# Pyruvate dehydrogenase E1 component subunit alpha (VIT_01s0026g00990), Vitis vinifera [F6HPJ1]

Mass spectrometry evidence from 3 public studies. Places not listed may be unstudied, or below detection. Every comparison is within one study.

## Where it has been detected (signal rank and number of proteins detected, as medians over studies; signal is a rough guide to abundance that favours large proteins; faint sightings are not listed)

  leaf (Vitis vinifera with Grapevine red blotch virus): rank 380 of 3000 (1 study)
  leaf: rank 400 of 2900 (1 study)
  leaf petiole (Vitis vinifera with Grapevine red blotch virus): rank 640 of 4000 (1 study)
  young leaf (Vitis vinifera with Grapevine red blotch virus): rank 590 of 2400 (1 study)
  leaf petiole: rank 770 of 3900 (1 study)
  young leaf: rank 600 of 2400 (1 study)
  berry skin (Vitis vinifera with Vitis labrusca): rank 550 of 820 (1 study)
  berry mesocarp: rank 940 of 1400 (1 study)

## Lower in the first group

  veraison vs pre-veraison, in berry mesocarp of Niagara Rosada grapevine: quantified only in Pre-veraison (n=3)
  post-veraison vs pre-veraison, in berry mesocarp of Niagara Rosada grapevine: quantified only in Pre-veraison (n=3)